# Bos taurus GNMT Glycine N-methyltransferase [A0A3Q1LMP5]

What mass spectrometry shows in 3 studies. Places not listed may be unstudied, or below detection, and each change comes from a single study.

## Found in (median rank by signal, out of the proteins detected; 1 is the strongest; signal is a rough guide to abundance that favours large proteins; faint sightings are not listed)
* blastocyst — rank 450 of 2300 (1 study)
* anterior pituitary — rank 2400 of 3800 (1 study)

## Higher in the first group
* blastocyst vs 8-12 cell stage [pools of 4 in vivo-developed embryos from Holstein donor cows]: quantified only in blastocyst (n=4)